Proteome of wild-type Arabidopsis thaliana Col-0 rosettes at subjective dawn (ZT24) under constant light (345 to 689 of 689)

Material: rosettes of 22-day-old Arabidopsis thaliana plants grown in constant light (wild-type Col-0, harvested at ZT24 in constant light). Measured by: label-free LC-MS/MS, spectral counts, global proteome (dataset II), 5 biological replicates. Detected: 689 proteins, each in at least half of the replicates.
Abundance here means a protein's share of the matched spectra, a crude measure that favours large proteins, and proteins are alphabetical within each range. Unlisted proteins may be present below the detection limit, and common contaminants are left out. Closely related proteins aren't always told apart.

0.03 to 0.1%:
Symbol	Protein
ABCG36	ABC transporter G family member 36
ACLB-1	ATP-citrate synthase beta chain protein 1
ACO1	Aconitate hydratase 1
ALDH2C4	Aldehyde dehydrogenase family 2 member C4
AOC2	Allene oxide cyclase 2, chloroplastic
APA1	Aspartic proteinase A1
APX3	L-ascorbate peroxidase 3
APXT	L-ascorbate peroxidase T, chloroplastic
ASN2	Asparagine synthetase [glutamine-hydrolyzing] 2
ASP1	Aspartate aminotransferase, mitochondrial
ASP3	Aspartate aminotransferase 3, chloroplastic
At1g07660	Histone H4
At1g08880	Probable histone H2AXa
AT1G09180.1	secretion-associated RAS super family 1
At1g09640	Probable elongation factor 1-gamma 1
AT1G15140.1	FAD/NAD(P)-binding oxidoreductase
At1g29670	GDSL esterase/lipase At1g29670
At1g29880	Glycine--tRNA ligase, mitochondrial 1
At1g33590	Leucine-rich repeat (LRR) family protein
At1g33810	unknown protein
At1g41830	SKU5-similar 6
At1g42960	expressed protein localized to the inner membrane of the chloroplast.
At1g52510	alpha/beta-Hydrolases superfamily protein
At1g67280	Probable lactoylglutathione lyase, chloroplastic
At1g68590	Small ribosomal subunit protein cS23z
At1g70730	Probable phosphoglucomutase, cytoplasmic 2
At1g75040	Pathogenesis-related protein 5
At1g78830	EP1-like glycoprotein 2
At2g19940	Probable N-acetyl-gamma-glutamyl-phosphate reductase, chloroplastic
At2g20420	Succinate--CoA ligase [ADP-forming] subunit beta, mitochondrial
At2g21530	SMAD/FHA domain-containing protein
At2g26340	unknown protein.
AT2G30200.1	catalytics
At2g30695	FUNCTIONS IN: molecular_function unknown
At2g33210	Chaperonin CPN60-like 1, mitochondrial
AT2G34430.1	
At2g35410	RNA-binding (RRM/RBD/RNP motifs) family protein
At2g36580	Pyruvate kinase family protein
At2g45180	Bifunctional inhibitor/lipid-transfer protein/seed storage 2S albumin superfamily protein
At3g08740	elongation factor P (EF-P) family protein
At3g12390	Nascent polypeptide-associated complex subunit alpha-like protein 1
At3g20820	Leucine-rich repeat (LRR) family protein
At3g26450	Polyketide cyclase/dehydrase and lipid transport superfamily protein
AT3G52230.1	unknown protein
At3g52300	ATP synthase subunit d, mitochondrial
At3g59780	Rhodanese/Cell cycle control phosphatase superfamily protein
At3g61260	Uncharacterized protein At3g61260
At3g61870	unknown protein
At4g02530	Thylakoid lumenal 16.5 kDa protein, chloroplastic
At4g10480	Nascent polypeptide-associated complex subunit alpha-like protein 4
At4g13200	Uncharacterized protein At4g13200, chloroplastic
At4g18440	L-Aspartase-like family protein
At4g27270	Probable NAD(P)H dehydrogenase (quinone) FQR1-like 1
At4g34450	Coatomer subunit gamma
At5g07340	Calnexin homolog 2
AT5G08050.1	Protein of unknown function (DUF1118)
AT5G11170.1	DEAD/DEAH box RNA helicase family protein
At5g14910	Heavy metal transport/detoxification superfamily protein
AT5G19770.1	
At5g24490	30S ribosomal protein, putative
At5g24690	Protein of unknown function (DUF3411)
At5g39570	Uncharacterized protein At5g39570
At5g52840	Probable NADH dehydrogenase [ubiquinone] 1 alpha subcomplex subunit 5, mitochondrial
At5g58330	Malate dehydrogenase [NADP], chloroplastic
At5g66530	Galactose mutarotase-like superfamily protein
ATJ3	Chaperone protein dnaJ 3
ATPC	ATP synthase subunit gamma, mitochondrial
ATX1	Copper transport protein ATX1
BAM3	Beta-amylase 3, chloroplastic
BCCP1	Biotin carboxyl carrier protein of acetyl-CoA carboxylase 1, chloroplastic
BFRUCT4	Acid beta-fructofuranosidase 4, vacuolar
BGLU18	Beta-D-glucopyranosyl abscisate beta-glucosidase
BOU	Mitochondrial carnitine/acylcarnitine carrier-like protein
BTR1	Protein BTR1
CAD4	Cinnamyl alcohol dehydrogenase 4
CARB	Carbamoyl phosphate synthase arginine-specific large chain, chloroplastic
CBBY	CBBY-like protein
CCT1	T-complex protein 1 subunit alpha
CCT3	T-complex protein 1 subunit gamma
CCT7	T-complex protein 1 subunit eta
CCT8	T-complex protein 1 subunit theta
CDSP32	Thioredoxin-like protein CDSP32, chloroplastic
CGS1	Cystathionine gamma-synthase 1, chloroplastic
CHS	Chalcone synthase
clpP1	Chloroplastic ATP-dependent Clp protease proteolytic subunit 1
CLPP4	ATP-dependent Clp protease proteolytic subunit 4, chloroplastic
CLPP5	ATP-dependent Clp protease proteolytic subunit 5, chloroplastic
CLPR3	ATP-dependent Clp protease proteolytic subunit-related protein 3, chloroplastic
CML27	Probable calcium-binding protein CML27
CNX1	Calnexin homolog 1
COR47	Dehydrin COR47
COX6B-1	Cytochrome c oxidase subunit 6b-1
CPN10-2	10 kDa chaperonin 2, chloroplastic
CPX1	Coproporphyrinogen-III oxidase 1, chloroplastic
CRT2	Calreticulin-2
CSD1	Superoxide dismutase [Cu-Zn] 1
CSD2	Superoxide dismutase [Cu-Zn] 2, chloroplastic
CURT1A	Protein CURVATURE THYLAKOID 1A, chloroplastic
CURT1B	Protein CURVATURE THYLAKOID 1B, chloroplastic
CYFBP	Fructose-1,6-bisphosphatase, cytosolic
CYP26-2	Peptidyl-prolyl cis-trans isomerase CYP26-2, chloroplastic
CYS1	Cysteine proteinase inhibitor 1
CYTC-1	Cytochrome c-1
DAPF	Diaminopimelate epimerase, chloroplastic
DEGP1	Protease Do-like 1, chloroplastic
DEGP2	Protease Do-like 2, chloroplastic
DIM	Delta(24)-sterol reductase
DIT1	Dicarboxylate transporter 1, chloroplastic
DIT2-1	Dicarboxylate transporter 2.1, chloroplastic
DSP4	Phosphoglucan phosphatase DSP4, chloroplastic
DXR	1-deoxy-D-xylulose 5-phosphate reductoisomerase, chloroplastic
EBP1	ERBB-3 BINDING PROTEIN 1
ELF5A-2	Eukaryotic translation initiation factor 5A-2
EMB2761	Threonine--tRNA ligase, chloroplastic/mitochondrial 2
ENODL2	Early nodulin-like protein 2
ERD10	Dehydrin ERD10
ERD14	Dehydrin ERD14
FBA3	Fructose-bisphosphate aldolase 3, chloroplastic
FBA6	Fructose-bisphosphate aldolase 6, cytosolic
FD2	Ferredoxin-2, chloroplastic
FFC	Signal recognition particle subunit SRP54, chloroplastic
FKBP16-3	Peptidyl-prolyl cis-trans isomerase FKBP16-3, chloroplastic
FKBP16-4	Peptidyl-prolyl cis-trans isomerase FKBP16-4, chloroplastic
FLA1	Fasciclin-like arabinogalactan protein 1
FLA13	Fasciclin-like arabinogalactan protein 13
FLA8	Fasciclin-like arabinogalactan protein 8
FOLD2	Bifunctional protein FolD 2
GAD2	Glutamate decarboxylase 2
GLB1	Nitrogen regulatory protein P-II homolog
GLDP2	Glycine dehydrogenase (decarboxylating) 2, mitochondrial
GLN1-2	Glutamine synthetase cytosolic isozyme 1-2
GLP1	Germin-like protein subfamily 3 member 1
GLX1	Lactoylglutathione lyase GLX1
GLYK	D-glycerate 3-kinase, chloroplastic
GLYR1	Glyoxylate/succinic semialdehyde reductase 1
GPX1	Phospholipid hydroperoxide glutathione peroxidase 1, chloroplastic
GRF10	14-3-3-like protein GF14 epsilon
GRF3	14-3-3-like protein GF14 psi
GRF5	14-3-3-like protein GF14 upsilon
GRF8	14-3-3-like protein G-BOX factor 14 kappa
GRF9	14-3-3-like protein GF14 mu
GRXC2	Glutaredoxin-C2
GSTL2	Glutathione S-transferase L2, chloroplastic
GSTU19	Glutathione S-transferase U19
GSTU5	Glutathione S-transferase U5
GWD1	Alpha-glucan water dikinase 1, chloroplastic
HEME1	Uroporphyrinogen decarboxylase 1, chloroplastic
HEME2	Uroporphyrinogen decarboxylase 2, chloroplastic
HPR2	Glyoxylate/hydroxypyruvate reductase A HPR2
HSP70-7	Heat shock 70 kDa protein 7, chloroplastic
IDH6	Isocitrate dehydrogenase [NAD] catalytic subunit 6, mitochondrial
IMDH3	3-isopropylmalate dehydrogenase 3, chloroplastic
IPMS1	2-isopropylmalate synthase 1, chloroplastic
JAL35	Jacalin-related lectin 35
KAS1	3-oxoacyl-[acyl-carrier-protein] synthase I, chloroplastic
KIN14A	Kinesin-like protein KIN-14A
LAP1	Leucine aminopeptidase 1
LAP2	Leucine aminopeptidase 2, chloroplastic
LPD2	Dihydrolipoyl dehydrogenase 2, chloroplastic
LTA2	Dihydrolipoyllysine-residue acetyltransferase component 4 of pyruvate dehydrogenase complex, chloroplastic
LTPG1	Non-specific lipid transfer protein GPI-anchored 1
METK3	S-adenosylmethionine synthase 3
MLP423	MLP-like protein 423
MLP43	MLP-like protein 43
MORF9	Multiple organellar RNA editing factor 9, chloroplastic
MPPbeta	Probable mitochondrial-processing peptidase subunit beta, mitochondrial
MSD1	Superoxide dismutase [Mn] 1, mitochondrial
MSRB2	Peptide methionine sulfoxide reductase B2, chloroplastic
NADP-ME2	NADP-dependent malic enzyme 2
NAP1;2	Nucleosome assembly protein 1;2
NDPK2	Nucleoside diphosphate kinase II, chloroplastic
NMT2	Phosphoethanolamine N-methyltransferase 2
NMT3	Phosphoethanolamine N-methyltransferase 3
NRS/ER	Bifunctional dTDP-4-dehydrorhamnose 3,5-epimerase/dTDP-4-dehydrorhamnose reductase
NSP1	Thiohydroximate-O-sulfate sulfur/sulfate-lyase (nitrile-forming) NSP1
NUCL1	Nucleolin 1
OMT1	Flavone 3'-O-methyltransferase 1
OSCA3.1	Hyperosmolality-gated Ca2+ permeable channel 3.1
OST48	Dolichyl-diphosphooligosaccharide--protein glycosyltransferase 48 kDa subunit
P23-1	Co-chaperone protein p23-1
P5CSA	Delta-1-pyrroline-5-carboxylate synthase A
PAE7	Pectin acetylesterase 7
PAF2	Proteasome subunit alpha type-1-B
PAP3	Probable plastid-lipid-associated protein 3, chloroplastic
PAP8	Probable plastid-lipid-associated protein 8, chloroplastic
PBA1	Proteasome subunit beta type-6
PBF1	Proteasome subunit beta type-1
PDH2	Pyruvate dehydrogenase E1 component subunit beta-1, mitochondrial
PDIL2-1	Protein disulfide-isomerase like 2-1
PER12	Peroxidase 12
PGD2	6-phosphogluconate dehydrogenase, decarboxylating 2
PGIC	Glucose-6-phosphate isomerase, cytosolic
PGM2	Probable 2,3-bisphosphoglycerate-independent phosphoglycerate mutase 2
PHS1	Alpha-glucan phosphorylase 1
PIN1	Peptidyl-prolyl cis-trans isomerase Pin1
PIP1-2	Aquaporin PIP1-2
PKP1	Plastidial pyruvate kinase 1, chloroplastic
PMM	Phosphomannomutase
PNP1	Polyribonucleotide nucleotidyltransferase 1, chloroplastic
PNSB1	Photosynthetic NDH subunit of subcomplex B 1, chloroplastic
POP2	Gamma-aminobutyrate transaminase POP2, mitochondrial
PPOX1	Protoporphyrinogen oxidase 1, chloroplastic
PRF1	Profilin-1
PRXIIB	Peroxiredoxin-2B
PSA3	Photosystem I assembly factor PSA3, chloroplastic
PSAK	Photosystem I reaction center subunit psaK, chloroplastic
PSB27-1	Photosystem II repair protein PSB27-H1, chloroplastic
PSB28	Photosystem II reaction center PSB28 protein, chloroplastic
psbE	Cytochrome b559 subunit alpha
psbF	Cytochrome b559 subunit beta
PURA	Adenylosuccinate synthetase, chloroplastic
RABD2C	Ras-related protein RABD2c
RANBP1A	Ran-binding protein 1 homolog a
RD21A	Cysteine proteinase RD21A
RGP1	UDP-arabinopyranose mutase 1
RPL10	Large ribosomal subunit protein uL10c
RPL10A	Large ribosomal subunit protein uL16z
RPL11	Large ribosomal subunit protein uL11c
RPL13AB	Large ribosomal subunit protein uL13y
RPL13B	Large ribosomal subunit protein eL13z
RPL15A	Large ribosomal subunit protein eL15z
rpl16	Large ribosomal subunit protein uL16c
RPL17	Large ribosomal subunit protein bL17c
RPL18	Large ribosomal subunit protein uL18c
RPL18AB	Large ribosomal subunit protein eL20y
RPL21	Large ribosomal subunit protein bL21c
RPL21A	Large ribosomal subunit protein eL21z/eL21y
rpl22	Large ribosomal subunit protein uL22c
RPL22B	Large ribosomal subunit protein eL22z
RPL23A	Large ribosomal subunit protein uL14x/uL14z/uL14y
RPL23AA	Large ribosomal subunit protein uL23z
RPL24	Large ribosomal subunit protein uL24c
RPL28A	Large ribosomal subunit protein eL28z
RPL28C	Large ribosomal subunit protein eL28y
RPL30B	Large ribosomal subunit protein eL30y
RPL30C	Large ribosomal subunit protein eL30x
RPL32A	Large ribosomal subunit protein eL32z
RPL34A	Large ribosomal subunit protein eL34z
RPL4D	Large ribosomal subunit protein uL4y
RPL7C	Large ribosomal subunit protein uL30x
RPN2	Dolichyl-diphosphooligosaccharide--protein glycosyltransferase subunit 2
RPP1A	Large ribosomal subunit protein P1w
RPP3B	Large ribosomal subunit protein P3y
RPS10A	Small ribosomal subunit protein eS10z
rps11	Small ribosomal subunit protein uS11c
RPS11A	Small ribosomal subunit protein uS17z
rps12-A	Small ribosomal subunit protein uS12cz/uS12cy
RPS12C	Small ribosomal subunit protein eS12y
RPS13	Small ribosomal subunit protein uS13c
RPS15A	Small ribosomal subunit protein uS19u
RPS16-1	Small ribosomal subunit protein bS16cy
rps18	Small ribosomal subunit protein bS18c
RPS19A	Small ribosomal subunit protein eS19z
RPS19B	Small ribosomal subunit protein eS19y
rps2	Small ribosomal subunit protein uS2c
RPS20	Small ribosomal subunit protein bS20c
RPS20A	Small ribosomal subunit protein uS10z/uS10x
RPS24A	Small ribosomal subunit protein eS24z
RPS24B	Small ribosomal subunit protein eS24y
RPS26B	Small ribosomal subunit protein eS26z
RPS3AA	Small ribosomal subunit protein eS1z
RPS6B	Small ribosomal subunit protein eS6y
rps7-A	Small ribosomal subunit protein uS7cz/uS7cy
RPS9	Small ribosomal subunit protein uS9c
RRF	Ribosome-recycling factor, chloroplastic
SAHH2	Adenosylhomocysteinase 2
SBP1	Selenium-binding protein 1
SBT1.4	Subtilisin-like protease SBT1.4
SKU5	Monocopper oxidase-like protein SKU5
SPDSYN2	Spermidine synthase 2
SSU1	3-isopropylmalate dehydratase small subunit 1
STIC2	Nucleoid-associated protein At2g24020, chloroplastic
THFS	Formate--tetrahydrofolate ligase
THIC	Phosphomethylpyrimidine synthase, chloroplastic
TL17	Thylakoid lumenal 17.4 kDa protein, chloroplastic
TRX3	Thioredoxin H3
TUBB4	Tubulin beta-4 chain
TUBB8	Tubulin beta-8 chain
UGD2	UDP-glucose 6-dehydrogenase 2
UGT74B1	UDP-glycosyltransferase 74B1
UGT89C1	Flavonol 7-O-rhamnosyltransferase
VDAC1	Mitochondrial outer membrane protein porin 1
XYL1	Alpha-xylosidase 1
YCF54	Protein YCF54, chloroplastic

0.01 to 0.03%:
Gene	Name
APXS	L-ascorbate peroxidase S, chloroplastic/mitochondrial
ARL8A	ADP-ribosylation factor-like protein 8a
At1g06690	Uncharacterized oxidoreductase At1g06690, chloroplastic
At1g49750	Leucine-rich repeat (LRR) family protein
AT1G74910.1	ADP-glucose pyrophosphorylase family protein
At1g76160	SKU5 similar 5
At1g78850	EP1-like glycoprotein 3
At2g22230	Thioesterase superfamily protein
At2g25970	KH domain-containing protein
At2g27680	NAD(P)-linked oxidoreductase superfamily protein
At2g44640	FUNCTIONS IN: molecular_function unknown
At3g08030	Protein of unknown function, DUF642
AT3G23700.1	Nucleic acid-binding proteins superfamily
At5g10920	Argininosuccinate lyase, chloroplastic
CAD7	Cinnamyl alcohol dehydrogenase 7
CARA	Carbamoyl phosphate synthase small chain, chloroplastic
CBSX2	CBS domain-containing protein CBSX2, chloroplastic
CCT4	T-complex protein 1 subunit delta
CORI3	Cystine lyase CORI3
CP33	RNA-binding protein CP33, chloroplastic
CRT1	Calreticulin-1
CSP2	Cold shock protein 2
CYSC1	Bifunctional L-3-cyanoalanine synthase/cysteine synthase C1, mitochondrial
FUM2	Fumarate hydratase 2
GDPDL3	Glycerophosphodiester phosphodiesterase GDPDL3
GEP	Probable glutamyl endopeptidase, chloroplastic
GSTL3	Glutathione S-transferase L3
HSP70-10	Heat shock 70 kDa protein 10, mitochondrial
IDH1	Isocitrate dehydrogenase [NAD] regulatory subunit 1, mitochondrial
LIL3.1	Light-harvesting complex-like protein 3 isotype 1, chloroplastic
LPA3	Protein LPA3
LTD	Protein LHCP TRANSLOCATION DEFECT
MFP1	MAR-binding filament-like protein 1
MPPalpha1	Probable mitochondrial-processing peptidase subunit alpha-1, mitochondrial
NRP1	Nodulin-related protein 1
OEP161	Outer envelope pore protein 16-1, chloroplastic
PAB	Protein IN CHLOROPLAST ATPASE BIOGENESIS, chloroplastic
PAC1	Proteasome subunit alpha type-4-A
PIP1-3	Aquaporin PIP1-3
PNSL2	Photosynthetic NDH subunit of lumenal location 2, chloroplastic
PSAT1	Phosphoserine aminotransferase 1, chloroplastic
PYRE-F	Uridine 5'-monophosphate synthase
RPL37AB	Large ribosomal subunit protein eL43z
RPN10	26S proteasome non-ATPase regulatory subunit 4 homolog
RPP2A	Large ribosomal subunit protein P2z
RPS10B	Small ribosomal subunit protein eS10y
RPS12A	Small ribosomal subunit protein eS12z
rps15	Small ribosomal subunit protein uS15c
rps19	Small ribosomal subunit protein uS19c
rps8	Small ribosomal subunit protein uS8c
SAM2	S-adenosylmethionine synthase 2
SFGH	S-formylglutathione hydrolase
SQD1	UDP-sulfoquinovose synthase, chloroplastic
SYT1	Synaptotagmin-1
TIF3A1	Eukaryotic translation initiation factor 3 subunit A
TIF3F1	Eukaryotic translation initiation factor 3 subunit F
TIP1-2	Aquaporin TIP1-2
TRN1	Transportin-1
VDAC2	Mitochondrial outer membrane protein porin 2
VHA-H	V-type proton ATPase subunit H
YchF1	Obg-like ATPase 1